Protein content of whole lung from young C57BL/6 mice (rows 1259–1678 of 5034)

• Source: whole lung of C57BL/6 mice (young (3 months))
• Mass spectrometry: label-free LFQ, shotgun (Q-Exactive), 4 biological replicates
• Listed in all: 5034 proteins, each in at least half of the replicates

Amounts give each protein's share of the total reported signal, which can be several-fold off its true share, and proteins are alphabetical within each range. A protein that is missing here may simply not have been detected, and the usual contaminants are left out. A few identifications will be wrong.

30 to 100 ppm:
• Abcb1a/Abcb1b ATP-dependent translocase ABCB1 [P21447]
• Abce1 ATP-binding cassette sub-family E member 1 [P61222]
• Abcf1 ATP-binding cassette sub-family F member 1 [Q6P542]
• Abhd14b Putative protein-lysine deacylase ABHD14B [Q8VCR7]
• Abi1 Abl interactor 1 [Q8CBW3]
• Abi3bp ABI family member 3 binding protein [Q59IW6]
• Acad12 Acyl-Coenzyme A dehydrogenase family, member 12 [D3Z7X0]
• Acat2 Acetyl-CoA acetyltransferase, cytosolic [Q8CAY6]
• Aco1 Cytoplasmic aconitate hydratase [P28271]
• Acsf2 Medium-chain acyl-CoA ligase ACSF2, mitochondrial [Q8VCW8]
• Acsl4 Long-chain-fatty-acid--CoA ligase 4 [Q9QUJ7]
• Acss1 Acetyl-coenzyme A synthetase 2-like, mitochondrial [Q99NB1]
• Actr1b Beta-centractin [Q8R5C5]
• Adgre5 Adhesion G protein-coupled receptor E5 [Q9Z0M6]
• Adsl Adenylosuccinate lyase [P54822]
• Ahctf1 Protein ELYS [Q8CJF7]
• Ak2 Adenylate kinase 2, mitochondrial [Q9WTP6]
• Akr1c14 3-alpha-hydroxysteroid dehydrogenase type 1 [Q91WT7]
• Aldh1l1 Cytosolic 10-formyltetrahydrofolate dehydrogenase [Q8R0Y6]
• Aldh3a1 Aldehyde dehydrogenase, dimeric NADP-preferring [P47739]
• Aldh3b1 Aldehyde dehydrogenase family 3 member B1 [Q80VQ0]
• Ambp Protein AMBP [Q07456]
• Aoc3 Amine oxidase [copper-containing] 3 [O70423]
• Aox3 Aldehyde oxidase 3 [G3X982]
• Ap1g1 AP-1 complex subunit gamma-1 [P22892]
• Ap2s1 AP-2 complex subunit sigma [P62743]
• Ap3d1 AP-3 complex subunit delta-1 [O54774]
• Apoa2 Apolipoprotein A-II [P09813]
• Apoe Apolipoprotein E [P08226]
• App Amyloid-beta precursor protein [P12023]
• Arcn1 Coatomer subunit delta [Q5XJY5]
• Arf6 ADP-ribosylation factor 6 [P62331]
• Arfip1 Arfaptin-1 [G5E8V9]
• Arglu1 Arginine and glutamate-rich protein 1 [Q3UL36]
• Arhgef12 Rho guanine nucleotide exchange factor 12 [Q8R4H2]
• Arhgef2 Rho guanine nucleotide exchange factor 2 [Q60875]
• As3mt Arsenite methyltransferase [Q91WU5]
• Atp1b3 Sodium/potassium-transporting ATPase subunit beta-3 [P97370]
• Atp5f1d ATP synthase F(1) complex subunit delta, mitochondrial [Q9D3D9]
• Atp5mf ATP synthase F(0) complex subunit f, mitochondrial [P56135]
• Atp5mj ATP synthase F(0) complex subunit j, mitochondrial [P56379]
• Atp5mk ATP synthase F(0) complex subunit k, mitochondrial [Q78IK2]
• Atp6v0d1 V-type proton ATPase subunit d 1 [P51863]
• Atp6v1g1 V-type proton ATPase subunit G 1 [Q9CR51]
• Bag3 BAG family molecular chaperone regulator 3 [Q9JLV1]
• Baiap2 BAR/IMD domain-containing adapter protein 2 [Q8BKX1]
• Baiap2l1 BAR/IMD domain-containing adapter protein 2-like 1 [Q9DBJ3]
• Basp1 Brain acid soluble protein 1 [Q91XV3]
• Blmh Bleomycin hydrolase [Q8R016]
• Blvra Biliverdin reductase A [Q9CY64]
• Blvrb Flavin reductase (NADPH) [Q923D2]
• Bphl Serine hydrolase BPHL [Q8R164]
• Bpnt1 3'(2'),5'-bisphosphate nucleotidase 1 [Q9Z0S1]
• Btf3 Transcription factor BTF3 [Q64152]
• Btf3l4 Transcription factor BTF3 homolog 4 [Q9CQH7]
• Bub3 Mitotic checkpoint protein BUB3 [Q9WVA3]
• Bzw1 eIF5-mimic protein 2 [Q9CQC6]
• C5 Complement C5 [P06684]
• Ca1 Carbonic anhydrase 1 [P13634]
• Carhsp1 Calcium-regulated heat stable protein 1 [Q9CR86]
• Carmil1 Capping protein regulator and myosin 1 linker 1 [D3Z030]
• Cask Peripheral plasma membrane protein CASK [O70589]
• Ccar2 Cell cycle and apoptosis regulator protein 2 [Q8VDP4]
• Ccdc141 Coiled-coil domain-containing protein 141 [E9Q8Q6]
• Ccdc170 Coiled-coil domain containing 170 [F6ST92]
• Cd200 OX-2 membrane glycoprotein [O54901]
• Cd2ap CD2-associated protein [Q9JLQ0]
• Cd9 CD9 antigen [P40240]
• Cd93 Complement component C1q receptor [O89103]
• Cdc37 Hsp90 co-chaperone Cdc37 [Q61081]
• Cdk17 Cyclin-dependent kinase 17 [Q8K0D0]
• Cemip2 Cell surface hyaluronidase [Q5FWI3]
• Cherp Calcium homeostasis endoplasmic reticulum protein [Q8CGZ0]
• Chmp4b Charged multivesicular body protein 4b [Q9D8B3]
• Ckap5 Cytoskeleton-associated protein 5 [A2AGT5]
• Cma1 Chymase [P21844]
• Cmas N-acylneuraminate cytidylyltransferase [Q99KK2]
• Col4a4 Collagen alpha-4(IV) chain [Q9QZR9]
• Col4a6 Type IV collagen alpha 6 chain [Q9ESQ1]
• Col7a1 Collagen alpha-1(VII) chain [Q63870]
• Comt Catechol O-methyltransferase [O88587]
• Cope Coatomer subunit epsilon [O89079]
• Cops2 COP9 signalosome complex subunit 2 [P61202]
• Cops4 COP9 signalosome complex subunit 4 [O88544]
• Cox6b1 Cytochrome c oxidase subunit 6B1 [P56391]
• Cox7a1 Cytochrome c oxidase subunit 7A1, mitochondrial [P56392]
• Cox7a2 Cytochrome c oxidase subunit 7A2, mitochondrial [P48771]
• Cpne3 Copine-3 [Q8BT60]
• Cpt2 Carnitine O-palmitoyltransferase 2, mitochondrial [P52825]
• Crocc Rootletin [Q8CJ40]
• Cse1l Exportin-2 [Q9ERK4]
• Csnk2b Casein kinase II subunit beta [P67871]
• Csrp3 Cysteine and glycine-rich protein 3 [P50462]
• Cstf3 Cleavage stimulation factor subunit 3 [Q99LI7]
• Ctbp1 C-terminal-binding protein 1 [O88712]
• Ctcf Transcriptional repressor CTCF [Q61164]
• Ctsh Pro-cathepsin H [P49935]
• Cul5 Cullin-5 [Q9D5V5]
• Cxadr Coxsackievirus and adenovirus receptor homolog [P97792]
• Daam1 Disheveled-associated activator of morphogenesis 1 [Q8BPM0]
• Dapk2 Death-associated protein kinase 2 [Q8VDF3]
• Dbnl Drebrin-like protein [Q62418]
• Dcps m7GpppX diphosphatase [Q9DAR7]
• Dctn4 Dynactin subunit 4 [Q8CBY8]
• Ddah2 Putative hydrolase DDAH2 [Q99LD8]
• Ddx46 Probable ATP-dependent RNA helicase DDX46 [Q569Z5]
• Dguok Deoxyguanosine kinase, mitochondrial [Q9QX60]
• Dhrs7 Dehydrogenase/reductase SDR family member 7 [Q9CXR1]
• Diaph1 Protein diaphanous homolog 1 [O08808]
• Dnajc3 DnaJ homolog subfamily C member 3 [Q91YW3]
• Dnajc8 DnaJ homolog subfamily C member 8 [Q6NZB0]
• Dnpep Aspartyl aminopeptidase [Q9Z2W0]
• Dock9 Dedicator of cytokinesis protein 9 [Q8BIK4]
• Dpp3 Dipeptidyl peptidase 3 [Q99KK7]
• Dtna Dystrobrevin alpha [Q9D2N4]
• Dusp3 Dual specificity protein phosphatase 3 [Q9D7X3]
• Dynlrb1 Dynein light chain roadblock-type 1 [P62627]
• Dynlt1 Dynein light chain Tctex-type 1 [P51807]
• Ece1 Endothelin-converting enzyme 1 [Q4PZA2]
• Ech1 Delta(3,5)-Delta(2,4)-dienoyl-CoA isomerase, mitochondrial [O35459]
• Ecm1 Extracellular matrix protein 1 [Q61508]
• Eef1a2 Elongation factor 1-alpha 2 [P62631]
• Eif2s2 Eukaryotic translation initiation factor 2 subunit 2 [Q99L45]
• Eif3g Eukaryotic translation initiation factor 3 subunit G [Q9Z1D1]
• Eif3h Eukaryotic translation initiation factor 3 subunit H [Q91WK2]
• Eif4b Eukaryotic translation initiation factor 4B [Q8BGD9]
• Eif4g1 Eukaryotic translation initiation factor 4 gamma 1 [Q6NZJ6]
• Eif4h Eukaryotic translation initiation factor 4H [Q9WUK2]
• Elmo1 Engulfment and cell motility protein 1 [Q8BPU7]
• Emid1 EMI domain-containing protein 1 [Q91VF5]
• Eml2 Echinoderm microtubule-associated protein-like 2 [Q7TNG5]
• Epb41l4b Band 4.1-like protein 4B [Q9JMC8]
• Epb42 Protein 4.2 [P49222]
• Epn2 Epsin-2 [Q8CHU3]
• Erbin Erbin [Q80TH2]
• Erp44 Endoplasmic reticulum resident protein 44 [Q9D1Q6]
• Esam Endothelial cell-selective adhesion molecule [Q925F2]
• Esyt2 Extended synaptotagmin-2 [Q3TZZ7]
• Etf1 Eukaryotic peptide chain release factor subunit 1 [Q8BWY3]
• F11r Junctional adhesion molecule A [O88792]
• FAM120A Constitutive coactivator of PPAR-gamma-like protein 1 [Q6A0A9]
• Fam3c Protein FAM3C [Q91VU0]
• Farsa Phenylalanine--tRNA ligase alpha subunit [Q8C0C7]
• Fcho2 F-BAR domain only protein 2 [Q3UQN2]
• Fermt3 Fermitin family homolog 3 [Q8K1B8]
• Fis1 Mitochondrial fission 1 protein [Q9CQ92]
• Fkbp3 Peptidyl-prolyl cis-trans isomerase FKBP3 [Q62446]
• Flt1 Vascular endothelial growth factor receptor 1 [P35969]
• Fmnl3 Formin-like protein 3 [Q6ZPF4]
• Fmo3 Flavin-containing monooxygenase 3 [P97501]
• Frem1 FRAS1-related extracellular matrix protein 1 [Q684R7]
• Frem2 FRAS1-related extracellular matrix protein 2 [Q6NVD0]
• G6pdx Glucose-6-phosphate 1-dehydrogenase X [Q00612]
• Gars1 Glycine--tRNA ligase [Q9CZD3]
• Gbp9 Guanylate-binding protein 9 [Q8BTS3]
• Gc Vitamin D-binding protein [P21614]
• Gclc Glutamate--cysteine ligase catalytic subunit [P97494]
• Glg1 Golgi apparatus protein 1 [Q61543]
• Gmfb Glia maturation factor beta [Q9CQI3]
• Gna13 Guanine nucleotide-binding protein subunit alpha-13 [P27601]
• Gps1 COP9 signalosome complex subunit 1 [Q99LD4]
• Gstz1 Maleylacetoacetate isomerase [Q9WVL0]
• Gtf2i General transcription factor II-I [Q9ESZ8]
• Gucy1b1 Guanylate cyclase soluble subunit beta-1 [O54865]
• Gulp1 PTB domain-containing engulfment adapter protein 1 [Q8K2A1]
• H2-Aa H-2 class II histocompatibility antigen, A-B alpha chain [P14434]
• H2ac21 Histone H2A type 2-B [Q64522]
• H6pd GDH/6PGL endoplasmic bifunctional protein [Q8CFX1]
• Hbbt1 Beta-globin [A8DUL0]
• Hcls1 Hematopoietic lineage cell-specific protein [P49710]
• Hibch 3-hydroxyisobutyryl-CoA hydrolase, mitochondrial [Q8QZS1]
• Hint2 Adenosine 5'-monophosphoramidase HINT2 [Q9D0S9]
• Hmgn5 High mobility group nucleosome-binding domain-containing protein 5 [Q9JL35]
• Hmox2 Heme oxygenase 2 [O70252]
• Hnrnpdl Heterogeneous nuclear ribonucleoprotein D-like [Q9Z130]
• Hnrnpll Heterogeneous nuclear ribonucleoprotein L-like [Q921F4]
• Homer3 Homer protein homolog 3 [Q99JP6]
• Hp Haptoglobin [Q61646]
• Hprt1 Hypoxanthine-guanine phosphoribosyltransferase [P00493]
• Hsbp1 Heat shock factor-binding protein 1 [Q9CQZ1]
• Hspa4l Heat shock 70 kDa protein 4L [P48722]
• Hsph1 Heat shock protein 105 kDa [Q61699]
• Htra1 Serine protease HTRA1 [Q9R118]
• Icam2 Intercellular adhesion molecule 2 [P35330]
• Ifi47 GTP-binding protein [Q61635]
• Ighg2b Immunoglobulin heavy constant gamma 2B [P01867]
• Impa1 Inositol monophosphatase 1 [O55023]
• Inpp5a Inositol polyphosphate-5-phosphatase A [Q7TNC9]
• Ipo5 Importin-5 [Q8BKC5]
• Itch E3 ubiquitin-protein ligase Itchy [Q8C863]
• Itgb2 Integrin beta-2 [P11835]
• Itgb6 Integrin beta-6 [Q9Z0T9]
• Itm2b Integral membrane protein 2B [O89051]
• Itsn1 Intersectin-1 [Q9Z0R4]
• Itsn2 Intersectin-2 [Q9Z0R6]
• Kng1 Kininogen-1 [O08677]
• Kpna3 Importin subunit alpha-4 [O35344]
• Kpna4 Importin subunit alpha-3 [O35343]
• Ktn1 Kinectin [Q61595]
• Lama1 Laminin subunit alpha-1 [P19137]
• Lamp1 Lysosome-associated membrane glycoprotein 1 [P11438]
• Lamp2 Lysosome-associated membrane glycoprotein 2 [P17047]
• Lap3 Cytosol aminopeptidase [Q9CPY7]
• Limd1 LIM domain-containing protein 1 [Q9QXD8]
• Lims1 LIM and senescent cell antigen-like-containing domain protein [E9QP62]
• Lmod1 Leiomodin-1 [Q8BVA4]
• Loxl1 Lysyl oxidase homolog 1 [P97873]
• Lrrc57 Leucine-rich repeat-containing protein 57 [Q9D1G5]
• Lsm2 U6 snRNA-associated Sm-like protein LSm2 [O35900]
• Lxn Latexin [P70202]
• Mal2 Protein MAL2 [Q8BI08]
• Map2k1 Dual specificity mitogen-activated protein kinase kinase 1 [P31938]
• Map7d1 MAP7 domain-containing protein 1 [A2AJI0]
• Mapk1 Mitogen-activated protein kinase 1 [P63085]
• Mapt Microtubule-associated protein tau [P10637]
• Mark2 Serine/threonine-protein kinase MARK2 [Q05512]
• Mlec Malectin [Q6ZQI3]
• Mpc2 Mitochondrial pyruvate carrier 2 [Q9D023]
• Mpp1 55 kDa erythrocyte membrane protein [P70290]
• Mpp2 MAGUK p55 subfamily member 2 [Q9WV34]
• Mtap S-methyl-5'-thioadenosine phosphorylase [Q9CQ65]
• Mtarc2 Mitochondrial amidoxime reducing component 2 [Q922Q1]
• Mtrex Exosome RNA helicase MTR4 [Q9CZU3]
• Mybphl Myosin-binding protein H-like [Q5FW53]
• Mycbp c-Myc-binding protein [Q9EQS3]
• Mydgf Myeloid-derived growth factor [Q9CPT4]
• Myl9 Myosin regulatory light polypeptide 9 [Q9CQ19]
• Myo1g Unconventional myosin-Ig [Q5SUA5]
• Myo5c Unconventional myosin-Va [E9Q1F5]
• Nans N-acetylneuraminate-9-phosphate synthase [Q99J77]
• Ncald Neurocalcin-delta [Q91X97]
• Nckap1 Nck-associated protein 1 [P28660]
• Ndnf Protein NDNF [Q8C119]
• Ndufa12 NADH dehydrogenase [ubiquinone] 1 alpha subcomplex subunit 12 [Q7TMF3]
• Ndufa13 NADH dehydrogenase [ubiquinone] 1 alpha subcomplex subunit 13 [Q9ERS2]
• Ndufa2 NADH dehydrogenase [ubiquinone] 1 alpha subcomplex subunit 2 [Q9CQ75]
• Ndufa6 NADH dehydrogenase [ubiquinone] 1 alpha subcomplex subunit 6 [Q9CQZ5]
• Ndufb10 NADH dehydrogenase [ubiquinone] 1 beta subcomplex subunit 10 [Q9DCS9]
• Ndufb3 NADH dehydrogenase [ubiquinone] 1 beta subcomplex subunit 3 [Q9CQZ6]
• Ndufb4 NADH dehydrogenase [ubiquinone] 1 beta subcomplex subunit 4 [Q9CQC7]
• Ndufb9 NADH dehydrogenase [ubiquinone] 1 beta subcomplex subunit 9 [Q9CQJ8]
• Ndufc2 NADH dehydrogenase [ubiquinone] 1 subunit C2 [Q9CQ54]
• Ndufs3 NADH dehydrogenase [ubiquinone] iron-sulfur protein 3, mitochondrial [Q9DCT2]
• Ndufs4 NADH dehydrogenase [ubiquinone] iron-sulfur protein 4, mitochondrial [Q9CXZ1]
• Ndufv3 NADH:ubiquinone oxidoreductase core subunit V3 [Q3U422]
• Nedd8 Ubiquitin-like protein NEDD8 [P29595]
• Nfic Nuclear factor 1 C-type [P70255]
• Nmt1 Glycylpeptide N-tetradecanoyltransferase 1 [O70310]
• Npc2 NPC intracellular cholesterol transporter 2 [Q9Z0J0]
• Nqo2 Ribosyldihydronicotinamide dehydrogenase [quinone] [Q9JI75]
• Nucb2 Nucleobindin-2 [P81117]
• Nudc Nuclear migration protein nudC [O35685]
• Nudt21 Cleavage and polyadenylation specificity factor subunit 5 [Q9CQF3]
• Nup133 Nuclear pore complex protein Nup133 [Q8R0G9]
• Nup153 Nuclear pore complex protein Nup153 [E9Q3G8]
• Nup54 Nuclear pore complex protein Nup54 [Q8BTS4]
• Nup62 Nuclear pore glycoprotein p62 [Q63850]
• Nutf2 Nuclear transport factor 2 [P61971]
• Ola1 Obg-like ATPase 1 [Q9CZ30]
• Osbpl8 Oxysterol-binding protein-related protein 8 [B9EJ86]
• Pald1 Paladin [P70261]
• Palld Palladin [Q9ET54]
• Papln Papilin [Q9EPX2]
• Pbrm1 Protein polybromo-1 [Q8BSQ9]
• Pcnt Pericentrin [P48725]
• Pdcd10 Programmed cell death protein 10 [Q8VE70]
• Pdlim2 PDZ and LIM domain protein 2 [Q8R1G6]
• Pds5a Sister chromatid cohesion protein PDS5 homolog A [Q6A026]
• Pgam2 Phosphoglycerate mutase 2 [O70250]
• Pgls 6-phosphogluconolactonase [Q9CQ60]
• Phf2 Lysine-specific demethylase PHF2 [Q9WTU0]
• Plcb3 1-phosphatidylinositol 4,5-bisphosphate phosphodiesterase beta-3 [P51432]
• Plcb4 Phosphoinositide phospholipase C [Q91UZ1]
• Plin1 Perilipin-1 [Q8CGN5]
• Plrg1 Pleiotropic regulator 1 [Q922V4]
• Poc1b POC1 centriolar protein homolog B [Q8BHD1]
• Pon2 Serum paraoxonase/arylesterase 2 [Q62086]
• Ppa1 Inorganic pyrophosphatase [Q9D819]
• Ppa2 Inorganic pyrophosphatase 2, mitochondrial [Q91VM9]
• Ppfibp1 Liprin-beta-1 [Q8C8U0]
• Ppm1f Protein phosphatase 1F [Q8CGA0]
• Ppp1r2 Protein phosphatase inhibitor 2 [Q9DCL8]
• Ppp1r7 Protein phosphatase 1 regulatory subunit 7 [Q3UM45]
• Ppp3ca Protein phosphatase 3 catalytic subunit alpha [P63328]
• Prdm2 PR domain zinc finger protein 2 [A2A7B5]
• Prex2 Phosphatidylinositol 3,4,5-trisphosphate-dependent Rac exchanger 2 protein [Q3LAC4]
• Prmt1 Protein arginine N-methyltransferase 1 [Q9JIF0]
• Prpf3 U4/U6 small nuclear ribonucleoprotein Prp3 [Q922U1]
• Prpf38a Pre-mRNA-splicing factor 38A [Q4FK66]
• Prpf4 U4/U6 small nuclear ribonucleoprotein Prp4 [Q9DAW6]
• Prps2 Ribose-phosphate pyrophosphokinase 2 [Q9CS42]
• Psma6 Proteasome subunit alpha type-6 [Q9QUM9]
• Psmb4 Proteasome subunit beta type-4 [P99026]
• Psmb6 Proteasome subunit beta type-6 [Q60692]
• Psmc1 26S proteasome regulatory subunit 4 [P62192]
• Psmc6 26S proteasome regulatory subunit 10B [P62334]
• Psmd2 26S proteasome non-ATPase regulatory subunit 2 [Q8VDM4]
• Psmd6 26S proteasome non-ATPase regulatory subunit 6 [Q99JI4]
• Ptbp3 Polypyrimidine tract-binding protein 3 [Q8BHD7]
• Ptgr1 Prostaglandin reductase 1 [Q91YR9]
• Ptgs1 Prostaglandin G/H synthase 1 [P22437]
• Ptk2 Focal adhesion kinase 1 [P34152]
• Ptk7 Inactive tyrosine-protein kinase 7 [Q8BKG3]
• Ptma Prothymosin alpha [P26350]
• Ptms Parathymosin [Q9D0J8]
• Ptpa Serine/threonine-protein phosphatase 2A activator [P58389]
• Pura Transcriptional activator protein Pur-alpha [P42669]
• Pygl Glycogen phosphorylase, liver form [Q9ET01]
• Qdpr Dihydropteridine reductase [Q8BVI4]
• Rab10 Ras-related protein Rab-10 [P61027]
• Rab18 Ras-related protein Rab-18 [P35293]
• Rab1b Ras-related protein Rab-1B [Q9D1G1]
• Rab21 Ras-related protein Rab-21 [P35282]
• Rab35 Ras-related protein Rab-35 [Q6PHN9]
• Rad23a UV excision repair protein RAD23 homolog A [P54726]
• Rae1 mRNA export factor [Q8C570]
• Raly RNA-binding protein Raly [Q64012]
• Ranbp1 Ran-specific GTPase-activating protein [P34022]
• Rangap1 Ran GTPase-activating protein 1 [P46061]
• Rars1 Arginine--tRNA ligase, cytoplasmic [Q9D0I9]
• Rasa3 Ras GTPase-activating protein 3 [Q60790]
• Rbbp9 Serine hydrolase RBBP9 [O88851]
• Rbm14 RNA-binding protein 14 [Q8C2Q3]
• Rbm17 Splicing factor 45 [Q8JZX4]
• Rbm25 RNA-binding protein 25 [B2RY56]
• Rbm39 RNA-binding protein 39 [Q8VH51]
• Rcc2 Protein RCC2 [Q8BK67]
• Rcn1 Reticulocalbin-1 [Q05186]
• Rcn2 Reticulocalbin-2 [Q8BP92]
• Rnpep Aminopeptidase B [Q8VCT3]
• Rock1 Rho-associated protein kinase 1 [P70335]
• Rock2 Rho-associated protein kinase 2 [P70336]
• Rp2 Protein XRP2 [Q9EPK2]
• Rpl35a Large ribosomal subunit protein eL33 [O55142]
• Rpl36a Large ribosomal subunit protein eL42 [P83882]
• Rprd1b Regulation of nuclear pre-mRNA domain-containing protein 1B [Q9CSU0]
• Rps26 Small ribosomal subunit protein eS26 [P62855]
• Rsl1d1 Ribosomal L1 domain-containing protein 1 [Q8BVY0]
• Rtn3 Reticulon-3 [Q9ES97]
• Rtn4 Reticulon-4 [Q99P72]
• S100g Protein S100-G [P97816]
• Samm50 Sorting and assembly machinery component 50 homolog [Q8BGH2]
• Sap18 Histone deacetylase complex subunit SAP18 [O55128]
• Sar1a Small COPII coat GTPase SAR1A [P36536]
• Sart1 U4/U6.U5 tri-snRNP-associated protein 1 [Q9Z315]
• Sec14l4 SEC14-like protein 4 [Q8R0F9]
• Selenos Selenoprotein S [Q9BCZ4]
• Sema3c Semaphorin-3C [Q62181]
• Septin1 Septin-1 [P42209]
• Serpina3n Serine (or cysteine) peptidase inhibitor, clade A, member 3N [G3X8T9]
• Serping1 Plasma protease C1 inhibitor [P97290]
• Sf3a2 Splicing factor 3A subunit 2 [Q62203]
• Sf3b4 Splicing factor 3B subunit 4 [Q8QZY9]
• Sf3b5 Splicing factor 3B subunit 5 [Q923D4]
• Sfn 14-3-3 protein sigma [O70456]
• Sgpl1 Sphingosine-1-phosphate lyase 1 [Q8R0X7]
• Shroom3 Protein Shroom3 [Q9QXN0]
• Sin3a Paired amphipathic helix protein Sin3a [Q60520]
• Sipa1 Signal-induced proliferation-associated protein 1 [P46062]
• Slc25a10 Mitochondrial dicarboxylate carrier [Q9QZD8]
• Slc25a13 Electrogenic aspartate/glutamate antiporter SLC25A13, mitochondrial [Q8C140]
• Slc25a20 Mitochondrial carnitine/acylcarnitine carrier protein [Q9Z2Z6]
• Slc34a2 Sodium-dependent phosphate transport protein 2B [Q9DBP0]
• Slc3a2 Amino acid transporter heavy chain SLC3A2 [P10852]
• Sltm SAFB-like transcription modulator [Q8CH25]
• Smarcd2 SWI/SNF-related matrix-associated actin-dependent regulator of chromatin subfamily D member 2 [Q99JR8]
• Smarce1 SWI/SNF-related matrix-associated actin-dependent regulator of chromatin subfamily E member 1 [O54941]
• Snrpc U1 small nuclear ribonucleoprotein C [Q62241]
• Snx1 Sorting nexin-1 [Q9WV80]
• Snx18 Sorting nexin-18 [Q91ZR2]
• Snx3 Sorting nexin-3 [O70492]
• Snx6 Sorting nexin-6 [Q6P8X1]
• Spcs2 Signal peptidase complex subunit 2 [Q9CYN2]
• Spon1 Spondin-1 [Q8VCC9]
• Src Proto-oncogene tyrosine-protein kinase Src [P05480]
• Srsf10 Serine/arginine-rich splicing factor 10 [Q9R0U0]
• Srsf2 Serine/arginine-rich splicing factor 2 [Q62093]
• Srsf4 Serine/arginine-rich splicing factor 4 [Q8VE97]
• Srsf5 Serine/arginine-rich splicing factor 5 [O35326]
• Srsf6 Serine/arginine-rich splicing factor 6 [Q3TWW8]
• Stab1 Stabilin-1 [Q8R4Y4]
• Stag1 Cohesin subunit SA-1 [Q9D3E6]
• Stag2 Cohesin subunit SA-2 [O35638]
• Stat1 Signal transducer and activator of transcription [Q8C497]
• Stat3 Signal transducer and activator of transcription 3 [P42227]
• Strap Serine-threonine kinase receptor-associated protein [Q9Z1Z2]
• Stx12 Syntaxin-12 [Q9ER00]
• Stx7 Syntaxin-7 [O70439]
• Stxbp1 Syntaxin-binding protein 1 [O08599]
• Stxbp3 Syntaxin-binding protein 3 [Q60770]
• Synpo2 Synaptopodin-2 [Q91YE8]
• Taok3 Serine/threonine-protein kinase TAO3 [Q8BYC6]
• Tax1bp3 Tax1-binding protein 3 [Q9DBG9]
• Tbca Tubulin-specific chaperone A [P48428]
• Tcerg1 Transcription elongation regulator 1 [Q8CGF7]
• Tecr Very-long-chain enoyl-CoA reductase [Q9CY27]
• Tgfb1i1 Transforming growth factor beta-1-induced transcript 1 protein [Q62219]
• Thy1 Thy-1 membrane glycoprotein [P01831]
• Timp3 Metalloproteinase inhibitor 3 [P39876]
• Tmcc2 Transmembrane and coiled-coil domains protein 2 [Q80W04]
• Tomm70 Mitochondrial import receptor subunit TOM70 [Q9CZW5]
• Tpp1 Tripeptidyl-peptidase 1 [O89023]
• Trap1 Heat shock protein 75 kDa, mitochondrial [Q9CQN1]
• Tuba4a Tubulin alpha-4A chain [P68368]
• Txnl1 Thioredoxin-like protein 1 [Q8CDN6]
• U2af1/U2af1l4 Splicing factor U2AF 35 kDa subunit [Q9D883]
• U5LP42 Anti-H5N1 hemagglutinin monoclonal anitbody H5M9 heavy chain
• Uaca Uveal autoantigen with coiled-coil domains and ankyrin repeats [Q8CGB3]
• Ube2i SUMO-conjugating enzyme UBC9 [P63280]
• Ubr4 E3 ubiquitin-protein ligase UBR4 [A2AN08]
• Ufm1 Ubiquitin-fold modifier 1 [P61961]
• Uso1 General vesicular transport factor p115 [Q9Z1Z0]
• Usp9x Ubiquitin carboxyl-terminal hydrolase 9X [P70398]
• Vps26a Vacuolar protein sorting-associated protein 26A [P40336]
• Vrk1 Serine/threonine-protein kinase VRK1 [Q80X41]
• Wdr5 WD repeat-containing protein 5 [P61965]
• Wwp1 NEDD4-like E3 ubiquitin-protein ligase WWP1 [Q8BZZ3]
• Xirp2 Xin actin-binding repeat-containing protein 2 [Q4U4S6]
• Zc3h18 Zinc finger CCCH domain-containing protein 18 [Q0P678]
• Znf638 Zinc finger protein 638 [Q61464]